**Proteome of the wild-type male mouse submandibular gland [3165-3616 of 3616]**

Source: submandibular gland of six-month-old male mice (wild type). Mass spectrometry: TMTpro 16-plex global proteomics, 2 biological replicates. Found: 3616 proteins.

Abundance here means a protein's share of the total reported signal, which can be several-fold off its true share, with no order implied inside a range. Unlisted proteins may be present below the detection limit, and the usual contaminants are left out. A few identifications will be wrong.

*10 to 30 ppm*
- Abcb6, ATP-binding cassette sub-family B member 6
- Abcc4, ATP-binding cassette sub-family C member 4
- Abhd5, 1-acylglycerol-3-phosphate O-acyltransferase ABHD5
- Acox1, Peroxisomal acyl-coenzyme A oxidase 1
- Aftph, Aftiphilin
- Akap13, A-kinase anchor protein 13
- Akap8l, A-kinase anchor protein 8-like
- Anks1a, Ankyrin repeat and SAM domain-containing protein 1A
- Aqr, RNA helicase aquarius
- Arhgap26, Rho GTPase-activating protein 26
- Arhgef12, Rho guanine nucleotide exchange factor 12
- B3gat3, Galactosylgalactosylxylosylprotein 3-beta-glucuronosyltransferase 3
- B3gnt6, Acetylgalactosaminyl-O-glycosyl-glycoprotein beta-1,3-N-acetylglucosaminyltransferase
- Caskin2, Caskin-2
- Cdc16, Cell division cycle protein 16 homolog
- Cdc26, Anaphase-promoting complex subunit CDC26
- Cep170b, Centrosomal protein of 170 kDa protein B
- Chmp7, Charged multivesicular body protein 7
- Clasp2, CLIP-associating protein 2
- Clcn5, H(+)/Cl(-) exchange transporter 5
- Cstf1, Cleavage stimulation factor subunit 1
- Cyp51a1, Lanosterol 14-alpha demethylase
- Dhx32, Putative pre-mRNA-splicing factor ATP-dependent RNA helicase DHX32
- Dis3l2, DIS3-like exonuclease 2
- Eif2ak3, Eukaryotic translation initiation factor 2-alpha kinase 3
- Eif4ebp2, Eukaryotic translation initiation factor 4E-binding protein 2
- Eif4g3, Eukaryotic translation initiation factor 4 gamma 3
- Eml4, Echinoderm microtubule-associated protein-like 4
- Ensa, Alpha-endosulfine
- Ergic2, Endoplasmic reticulum-Golgi intermediate compartment protein 2
- Exosc6, Exosome complex component MTR3
- Fen1, Flap endonuclease 1
- Fmnl3, Formin-like protein 3
- Frmd8, FERM domain-containing protein 8
- Fuca1, Tissue alpha-L-fucosidase
- Gatd1, Glutamine amidotransferase-like class 1 domain-containing protein 1
- Gpc4, Glypican-4
- Hdhd5, Haloacid dehalogenase-like hydrolase domain-containing 5
- Hscb, Iron-sulfur cluster co-chaperone protein HscB
- Hspbp1, Hsp70-binding protein 1
- Ifi211, Interferon-activable protein 211
- Kiaa0513, Uncharacterized protein KIAA0513
- Kif2a, Kinesin-like protein KIF2A
- Lamtor5, Ragulator complex protein LAMTOR5
- Lrrfip2, Leucine-rich repeat flightless-interacting protein 2
- Man1a2, Mannosyl-oligosaccharide 1,2-alpha-mannosidase IB
- Meis2, Homeobox protein Meis2
- Mfn1, Mitofusin-1
- Mios, GATOR2 complex protein MIOS
- Mrpl19, Large ribosomal subunit protein bL19m
- Myrip, Rab effector MyRIP
- Nat10, RNA cytidine acetyltransferase
- Ndufaf1, Complex I intermediate-associated protein 30, mitochondrial
- Nrbp1, Nuclear receptor-binding protein
- Nup50, Nuclear pore complex protein Nup50
- Oga, Protein O-GlcNAcase
- P33monox, Putative monooxygenase p33MONOX
- Paip2, Polyadenylate-binding protein-interacting protein 2
- Pdzd11, PDZ domain-containing protein 11
- Pelo, Protein pelota homolog
- Phykpl, 5-phosphohydroxy-L-lysine phospho-lyase
- Plek, Pleckstrin
- Poglut1, Protein O-glucosyltransferase 1
- Polr2a, DNA-directed RNA polymerase II subunit RPB1
- Pomgnt1, Protein O-linked-mannose beta-1,2-N-acetylglucosaminyltransferase 1
- Ppm1b, Protein phosphatase 1B
- Ppp1r9b, Neurabin-2
- Ppp6r2, Serine/threonine-protein phosphatase 6 regulatory subunit 2
- Ppt2, Lysosomal thioesterase PPT2
- Prrc2b, Protein PRRC2B
- Ptprf, Receptor-type tyrosine-protein phosphatase F
- Pwp1, Periodic tryptophan protein 1 homolog
- Q9D7E4, UPF0449 protein C19orf25 homolog
- Rab4b, Ras-related protein Rab-4B
- Ralb, Ras-related protein Ral-B
- Ralgapb, Ral GTPase-activating protein subunit beta
- Rnf213, E3 ubiquitin-protein ligase RNF213
- Rptor, Regulatory-associated protein of mTOR
- Scyl3, Protein-associating with the carboxyl-terminal domain of ezrin
- Seh1l, Nucleoporin SEH1
- Sf3b4, Splicing factor 3B subunit 4
- Shc1, SHC-transforming protein 1
- Sidt1, SID1 transmembrane family member 1
- Slc30a5, Proton-coupled zinc antiporter SLC30A5
- Slc43a1, Large neutral amino acids transporter small subunit 3
- Smchd1, Structural maintenance of chromosomes flexible hinge domain-containing protein 1
- Srpk2, SRSF protein kinase 2
- Stk4, Serine/threonine-protein kinase 4
- Strbp, Spermatid perinuclear RNA-binding protein
- Supt6h, Transcription elongation factor SPT6
- Tecpr1, Tectonin beta-propeller repeat-containing protein 1
- Trim21, E3 ubiquitin-protein ligase TRIM21
- Trim65, E3 ubiquitin-protein ligase TRIM65
- Trip12, E3 ubiquitin-protein ligase TRIP12
- Ubr3, E3 ubiquitin-protein ligase UBR3
- Ubr5, E3 ubiquitin-protein ligase UBR5
- Usp8, Ubiquitin carboxyl-terminal hydrolase 8
- Utp14a, U3 small nucleolar RNA-associated protein 14 homolog A
- Vac14, Protein VAC14 homolog
- Zbtb20, Zinc finger and BTB domain-containing protein 20

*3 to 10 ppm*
- Aaas, Aladin
- Aars2, Alanine--tRNA ligase, mitochondrial
- Abca9, ATP-binding cassette sub-family A member 9
- Acox3, Peroxisomal acyl-coenzyme A oxidase 3
- Agap3, Arf-GAP with GTPase, ANK repeat and PH domain-containing protein 3
- Agpat2, 1-acyl-sn-glycerol-3-phosphate acyltransferase beta
- Agps, Alkyldihydroxyacetonephosphate synthase, peroxisomal
- Anapc4, Anaphase-promoting complex subunit 4
- Apba3, Amyloid-beta A4 precursor protein-binding family A member 3
- Arih2, E3 ubiquitin-protein ligase ARIH2
- Armc1, Armadillo repeat-containing protein 1
- Ascc1, Activating signal cointegrator 1 complex subunit 1
- Ascc2, Activating signal cointegrator 1 complex subunit 2
- Ash2l, Set1/Ash2 histone methyltransferase complex subunit ASH2
- Atp11a, Phospholipid-transporting ATPase IH
- Atp2b4, Plasma membrane calcium-transporting ATPase 4
- Atp6ap1, V-type proton ATPase subunit S1
- Atrx, Transcriptional regulator ATRX
- Atxn7l3b, Ataxin-7-like protein 3B
- Babam2, BRISC and BRCA1-A complex member 2
- Bin3, Bridging integrator 3
- Bop1, Ribosome biogenesis protein BOP1
- Borcs7, BLOC-1-related complex subunit 7
- Brcc3, Lys-63-specific deubiquitinase BRCC36
- Brd2, Bromodomain-containing protein 2
- C2cd2l, Phospholipid transfer protein C2CD2L
- Ca8, Carbonic anhydrase-related protein
- Capn5, Calpain-5
- Cbx5, Chromobox protein homolog 5
- Cc2d1a, Coiled-coil and C2 domain-containing protein 1A
- Ccdc134, Coiled-coil domain-containing protein 134
- Cdc73, Parafibromin
- Cdk11b, Cyclin-dependent kinase 11B
- Cdkn2c, Cyclin-dependent kinase 4 inhibitor C
- Chkb, Choline/ethanolamine kinase
- Ciao1, Probable cytosolic iron-sulfur protein assembly protein CIAO1
- Clec10a, C-type lectin domain family 10 member A
- Clec3b, Tetranectin
- Clpb, Mitochondrial disaggregase
- Clptm1l, Lipid scramblase CLPTM1L
- Cnot9, CCR4-NOT transcription complex subunit 9
- Commd10, COMM domain-containing protein 10
- Coq8b, Atypical kinase COQ8B, mitochondrial
- Cox15, Heme A synthase COX15
- Crebbp, Histone lysine acetyltransferase CREBBP
- Cryab, Alpha-crystallin B chain
- Cstf3, Cleavage stimulation factor subunit 3
- Ctcf, Transcriptional repressor CTCF
- Cul4b, Cullin-4B
- Cyb5r1, NADH-cytochrome b5 reductase 1
- Cybb, NADPH oxidase 2
- Cybc1, Cytochrome b-245 chaperone 1
- Dap3, Small ribosomal subunit protein mS29
- Dcaf8, DDB1- and CUL4-associated factor 8
- Dctn5, Dynactin subunit 5
- Ddx47, Probable ATP-dependent RNA helicase DDX47
- Dennd3, DENN domain-containing protein 3
- Dhdh, Trans-1,2-dihydrobenzene-1,2-diol dehydrogenase
- Dhfr, Dihydrofolate reductase
- Dhrs3, Short-chain dehydrogenase/reductase 3
- Dmac2l, ATP synthase subunit s, mitochondrial
- Dmxl2, DmX-like protein 2
- Dpp9, Dipeptidyl peptidase 9
- Dtd2, D-aminoacyl-tRNA deacylase 2
- Edc3, Enhancer of mRNA-decapping protein 3
- Edem2, ER degradation-enhancing alpha-mannosidase-like protein 2
- Eif2b1, Translation initiation factor eIF2B subunit alpha
- Endod1, Endonuclease domain-containing 1 protein
- Eny2, Transcription and mRNA export factor ENY2
- Esrp2, Epithelial splicing regulatory protein 2
- Evpl, Envoplakin
- Exoc6b, Exocyst complex component 6B
- Exoc7, Exocyst complex component 7
- Exosc8, Exosome complex component RRP43
- F8a1, 40-kDa huntingtin-associated protein
- Fah, Fumarylacetoacetase
- Fbln1, Fibulin-1
- Fermt3, Fermitin family homolog 3
- Fhip1a, FHF complex subunit HOOK-interacting protein 1A
- Fip1l1, Pre-mRNA 3'-end-processing factor FIP1
- Ftl1, Ferritin light chain 1
- Gapvd1, GTPase-activating protein and VPS9 domain-containing protein 1
- Gba1, Lysosomal acid glucosylceramidase
- Ggt5, Glutathione hydrolase 5 proenzyme
- Gjb1, Gap junction beta-1 protein
- Glmp, Glycosylated lysosomal membrane protein
- Glt8d1, Glycosyltransferase 8 domain-containing protein 1
- Gorab, RAB6-interacting golgin
- Gpaa1, GPI-anchor transamidase component GPAA1
- Grcc10, Protein C10
- Grsf1, G-rich sequence factor 1
- Gtf2b, Transcription initiation factor IIB
- Gtf2e1, General transcription factor IIE subunit 1
- Gtf2f2, General transcription factor IIF subunit 2
- Gtf3c1, General transcription factor 3C polypeptide 1
- Hars2, Histidine--tRNA ligase, mitochondrial
- Hdac10, Polyamine deacetylase HDAC10
- Hdgfl3, Hepatoma-derived growth factor-related protein 3
- Hectd3, E3 ubiquitin-protein ligase HECTD3
- Herc4, Probable E3 ubiquitin-protein ligase HERC4
- Hook3, Protein Hook homolog 3
- Hopx, Homeodomain-only protein
- Hypk, Huntingtin-interacting protein K
- Idi1, Isopentenyl-diphosphate Delta-isomerase 1
- Ift20, Intraflagellar transport protein 20 homolog
- Ikbkb, Inhibitor of nuclear factor kappa-B kinase subunit beta
- Ilkap, Integrin-linked kinase-associated serine/threonine phosphatase 2C
- Ints11, Integrator complex subunit 11
- Ints3, Integrator complex subunit 3
- Irf2bp1, Interferon regulatory factor 2-binding protein 1
- Irf3, Interferon regulatory factor 3
- Irf6, Interferon regulatory factor 6
- Irgq, Immunity-related GTPase family Q protein
- Isy1, Pre-mRNA-splicing factor ISY1 homolog
- Jtb, Protein JTB
- Kcnma1, Calcium-activated potassium channel subunit alpha-1
- Kdm1a, Lysine-specific histone demethylase 1A
- Kpna4, Importin subunit alpha-3
- Krtcap3, Keratinocyte-associated protein 3
- Lamtor2, Ragulator complex protein LAMTOR2
- Lancl2, LanC-like protein 2
- Large2, Xylosyl- and glucuronyltransferase LARGE2
- Larp7, La-related protein 7
- Lemd2, LEM domain-containing protein 2
- Limch1, LIM and calponin homology domains-containing protein 1
- Lmbrd1, Lysosomal cobalamin transport escort protein LMBD1
- Lrch4, Leucine-rich repeat and calponin homology domain-containing protein 4
- Lsr, Lipolysis-stimulated lipoprotein receptor
- Ly6c1, Lymphocyte antigen 6C1
- Maco1, Macoilin
- Maip1, m-AAA protease-interacting protein 1, mitochondrial
- Mansc1, MANSC domain-containing protein 1
- Map2k3, Dual specificity mitogen-activated protein kinase kinase 3
- Map7d1, MAP7 domain-containing protein 1
- Mapk12, Mitogen-activated protein kinase 12
- Mbd3, Methyl-CpG-binding domain protein 3
- Mbl2, Mannose-binding protein C
- Mblac2, Acyl-coenzyme A thioesterase MBLAC2
- Mcm3, DNA replication licensing factor MCM3
- Mcu, Calcium uniporter protein, mitochondrial
- Me2, NAD-dependent malic enzyme, mitochondrial
- Mff, Mitochondrial fission factor
- Mgmt, Methylated-DNA--protein-cysteine methyltransferase
- Mib1, E3 ubiquitin-protein ligase MIB1
- Mif4gd, MIF4G domain-containing protein
- Minpp1, Multiple inositol polyphosphate phosphatase 1
- Mmab, Corrinoid adenosyltransferase MMAB
- Mocs1, Molybdenum cofactor biosynthesis protein 1
- Mocs2, Molybdopterin synthase sulfur carrier subunit
- Mocs3, Adenylyltransferase and sulfurtransferase MOCS3
- Mon1a, Vacuolar fusion protein MON1 homolog A
- Mrpl22, Large ribosomal subunit protein uL22m
- Mrpl23, Large ribosomal subunit protein uL23m
- Mrpl24, Large ribosomal subunit protein uL24m
- Mrpl38, Large ribosomal subunit protein mL38
- Mrpl45, Large ribosomal subunit protein mL45
- Mrps30, Large ribosomal subunit protein mL65
- Mrps35, Small ribosomal subunit protein mS35
- Mrto4, mRNA turnover protein 4 homolog
- Msh2, DNA mismatch repair protein Msh2
- Msh6, DNA mismatch repair protein Msh6
- Mta1, Metastasis-associated protein MTA1
- Mtch1, Mitochondrial carrier homolog 1
- Mtif2, Translation initiation factor IF-2, mitochondrial
- Mtmr3, Phosphatidylinositol-3,5-bisphosphate 3-phosphatase MTMR3
- Myh10, Myosin-10
- Myo1g, Unconventional myosin-Ig
- Myo5a, Unconventional myosin-Va
- Ncbp1, Nuclear cap-binding protein subunit 1
- Nek7, Serine/threonine-protein kinase Nek7
- Nfib, Nuclear factor 1 B-type
- Nfkb2, Nuclear factor NF-kappa-B p100 subunit
- Nfx1, Transcriptional repressor NF-X1
- Nifk, MKI67 FHA domain-interacting nucleolar phosphoprotein
- Nin, Ninein
- Nos1, Nitric oxide synthase 1
- Nr3c1, Glucocorticoid receptor
- Nrbf2, Nuclear receptor-binding factor 2
- Nubp2, Cytosolic Fe-S cluster assembly factor NUBP2
- Nubpl, Iron-sulfur cluster transfer protein NUBPL
- Nudcd3, NudC domain-containing protein 3
- Nup160, Nuclear pore complex protein Nup160
- Osgep, tRNA N6-adenosine threonylcarbamoyltransferase
- P01649, Ig kappa chain V-V regions
- Pak1ip1, p21-activated protein kinase-interacting protein 1
- Palm, Paralemmin-1
- Pank4, 4'-phosphopantetheine phosphatase
- Papln, Papilin
- Pard6b, Partitioning defective 6 homolog beta
- Pbrm1, Protein polybromo-1
- Pdpk1, 3-phosphoinositide-dependent protein kinase 1
- Pex5, Peroxisomal targeting signal 1 receptor
- Pgcka1, PDCD10 and GCKIII kinases-associated protein 1
- Phkg2, Phosphorylase b kinase gamma catalytic chain, liver/testis isoform
- Phyh, Phytanoyl-CoA dioxygenase, peroxisomal
- Pi4k2b, Phosphatidylinositol 4-kinase type 2-beta
- Pik3c3, Phosphatidylinositol 3-kinase catalytic subunit type 3
- Pir, Pirin
- Plekha6, Pleckstrin homology domain-containing family A member 6
- Plekho2, Pleckstrin homology domain-containing family O member 2
- Plxdc2, Plexin domain-containing protein 2
- Pofut1, GDP-fucose protein O-fucosyltransferase 1
- Pold2, DNA polymerase delta subunit 2
- Polr1c, DNA-directed RNA polymerases I and III subunit RPAC1
- Polr2f, DNA-directed RNA polymerases I, II, and III subunit RPABC2
- Polr2h, DNA-directed RNA polymerases I, II, and III subunit RPABC3
- Ppig, Peptidyl-prolyl cis-trans isomerase G
- Ppp1r8, Nuclear inhibitor of protein phosphatase 1
- Ppp4r3a, Serine/threonine-protein phosphatase 4 regulatory subunit 3A
- Pptc7, Protein phosphatase PTC7 homolog
- Pqbp1, Polyglutamine-binding protein 1
- Prrc2a, Protein PRRC2A
- Ptk2b, Protein-tyrosine kinase 2-beta
- Ptprk, Receptor-type tyrosine-protein phosphatase kappa
- Pus7, Pseudouridylate synthase 7 homolog
- Q5EBG8, Uncharacterized protein C1orf50 homolog
- Q8C3W1, Uncharacterized protein C1orf198 homolog
- Q9CYI0, Protein Njmu-R1
- Qrich1, Transcriptional regulator QRICH1
- Rab3ip, Rab-3A-interacting protein
- Rad50, DNA repair protein RAD50
- Rapgef3, Rap guanine nucleotide exchange factor 3
- Rbm12, RNA-binding protein 12
- Rbm27, RNA-binding protein 27
- Rbsn, Rabenosyn-5
- Rdh13, Retinol dehydrogenase 13
- Rela, Transcription factor p65
- Relch, RAB11-binding protein RELCH
- Reps2, RalBP1-associated Eps domain-containing protein 2
- Rfc1, Replication factor C subunit 1
- Rfc4, Replication factor C subunit 4
- Rfesd, Rieske domain-containing protein
- Rfk, Riboflavin kinase
- Rfx1, MHC class II regulatory factor RFX1
- Rhot2, Mitochondrial Rho GTPase 2
- Ripk1, Receptor-interacting serine/threonine-protein kinase 1
- Rnaseh2b, Ribonuclease H2 subunit B
- Rnf114, E3 ubiquitin-protein ligase RNF114
- Rnf2, E3 ubiquitin-protein ligase RING2
- Rnf214, RING finger protein 214
- Rnf31, E3 ubiquitin-protein ligase RNF31
- Rrp12, RRP12-like protein
- Rrs1, Ribosome biogenesis regulatory protein homolog
- RtcA, RNA 3'-terminal phosphate cyclase
- Rwdd4, RWD domain-containing protein 4
- Sars2, Serine--tRNA ligase, mitochondrial
- Scaf4, SR-related and CTD-associated factor 4
- Scrn3, Secernin-3
- Septin4, Septin-4
- Serhl, Serine hydrolase-like protein
- Sh3bp4, SH3 domain-binding protein 4
- Shroom2, Protein Shroom2
- Slc12a7, Solute carrier family 12 member 7
- Slc12a9, Solute carrier family 12 member 9
- Slc35c2, Solute carrier family 35 member C2
- Slc4a7, Sodium bicarbonate cotransporter 3
- Slfn5, Schlafen family member 5
- Smad4, Mothers against decapentaplegic homolog 4
- Sms, Spermine synthase
- Snap47, Synaptosomal-associated protein 47
- Snx16, Sorting nexin-16
- Spats2, Spermatogenesis-associated serine-rich protein 2
- Spint1, Kunitz-type protease inhibitor 1
- Sptlc2, Serine palmitoyltransferase 2
- Srbd1, S1 RNA-binding domain-containing protein 1
- Stap2, Signal-transducing adaptor protein 2
- Stat2, Signal transducer and activator of transcription 2
- Supt4h1a, Transcription elongation factor SPT4-A
- Tamm41, Phosphatidate cytidylyltransferase, mitochondrial
- Tapt1, Transmembrane anterior posterior transformation protein 1
- Thoc6, THO complex subunit 6 homolog
- Timmdc1, Complex I assembly factor TIMMDC1, mitochondrial
- Tomm7, Mitochondrial import receptor subunit TOM7 homolog
- Tradd, Tumor necrosis factor receptor type 1-associated DEATH domain protein
- Trappc10, Trafficking protein particle complex subunit 10
- Trip4, Activating signal cointegrator 1
- Trmt2a, tRNA (uracil-5-)-methyltransferase homolog A
- Trmt5, tRNA (guanine(37)-N(1))-methyltransferase
- Tsc22d4, TSC22 domain family protein 4
- Tsen34, tRNA-splicing endonuclease subunit Sen34
- Tsr1, Pre-rRNA-processing protein TSR1 homolog
- Tssc4, U5 small nuclear ribonucleoprotein TSSC4
- Tubg1, Tubulin gamma-1 chain
- Tubgcp3, Gamma-tubulin complex component 3
- Ube2j1, Ubiquitin-conjugating enzyme E2 J1
- Ubl7, Ubiquitin-like protein 7
- Ubr1, E3 ubiquitin-protein ligase UBR1
- Ubxn6, UBX domain-containing protein 6
- Uck2, Uridine-cytidine kinase 2
- Uckl1, Uridine-cytidine kinase-like 1
- Ugdh, UDP-glucose 6-dehydrogenase
- Ugt1a2, UDP-glucuronosyltransferase 1-2
- Usf1, Upstream stimulatory factor 1
- Usp46, Ubiquitin carboxyl-terminal hydrolase 46
- Vav2, Guanine nucleotide exchange factor VAV2
- Vma22, Vacuolar ATPase assembly protein VMA22
- Vti1a, Vesicle transport through interaction with t-SNAREs homolog 1A
- Wdr12, Ribosome biogenesis protein WDR12
- Wipf2, WAS/WASL-interacting protein family member 2
- Wipf3, WAS/WASL-interacting protein family member 3
- Wls, Protein wntless homolog
- Wnk2, Serine/threonine-protein kinase WNK2
- Wwp2, NEDD4-like E3 ubiquitin-protein ligase WWP2
- Xpnpep3, Xaa-Pro aminopeptidase 3
- Xrcc1, DNA repair protein XRCC1
- Yme1l1, ATP-dependent zinc metalloprotease YME1L1
- Zc3h14, Zinc finger CCCH domain-containing protein 14
- Zfand2b, AN1-type zinc finger protein 2B
- Zfr, Zinc finger RNA-binding protein
- Znf598, E3 ubiquitin-protein ligase ZNF598
- Znf638, Zinc finger protein 638
- Znrf2, E3 ubiquitin-protein ligase ZNRF2

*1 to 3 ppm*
- Aar2, Protein AAR2 homolog
- Afg3l1, Mitochondrial inner membrane m-AAA protease component AFG3L1
- Agpat1, 1-acyl-sn-glycerol-3-phosphate acyltransferase alpha
- Aox3, Aldehyde oxidase 3
- Arih1, E3 ubiquitin-protein ligase ARIH1
- Cfap20, Cilia- and flagella-associated protein 20
- Clns1a, Methylosome subunit pICln
- Crppa, D-ribitol-5-phosphate cytidylyltransferase
- Ctu2, Cytoplasmic tRNA 2-thiolation protein 2
- Dnttip2, Deoxynucleotidyltransferase terminal-interacting protein 2
- Dock9, Dedicator of cytokinesis protein 9
- Exosc3, Exosome complex component RRP40
- Gtpbp3, 5-taurinomethyluridine-[tRNA] synthase subunit GTPB3, mitochondrial
- Hmg20a, High mobility group protein 20A
- Lrrc26, Leucine-rich repeat-containing protein 26
- Lsm14b, Protein LSM14 homolog B
- Mettl13, eEF1A lysine and N-terminal methyltransferase
- Mmp2, 72 kDa type IV collagenase
- Mtfr1l, Mitochondrial fission regulator 1-like
- Mvk, Mevalonate kinase
- Ndufaf4, NADH dehydrogenase [ubiquinone] 1 alpha subcomplex assembly factor 4
- Ppie, Peptidyl-prolyl cis-trans isomerase E
- Ppip5k2, Inositol hexakisphosphate and diphosphoinositol-pentakisphosphate kinase 2
- R3hcc1, R3H and coiled-coil domain-containing protein 1
- Rars2, Probable arginine--tRNA ligase, mitochondrial
- Retreg2, Reticulophagy regulator 2
- Rpp30, Ribonuclease P protein subunit p30
- Setd7, Histone-lysine N-methyltransferase SETD7
- Smg1, Serine/threonine-protein kinase SMG1
- Tbce, Tubulin-specific chaperone E
- Tma16, Translation machinery-associated protein 16
- Trim32, E3 ubiquitin-protein ligase TRIM32
- Trmt6, tRNA (adenine(58)-N(1))-methyltransferase non-catalytic subunit TRM6
- Trmu, Mitochondrial tRNA-specific 2-thiouridylase 1
- Tsc1, Hamartin
- Zdhhc13, Palmitoyltransferase ZDHHC13

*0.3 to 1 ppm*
- Anapc7, Anaphase-promoting complex subunit 7
- Ppp1r21, Protein phosphatase 1 regulatory subunit 21
- Stat6, Signal transducer and transcription activator 6

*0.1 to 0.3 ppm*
- Lamb3, Laminin subunit beta-3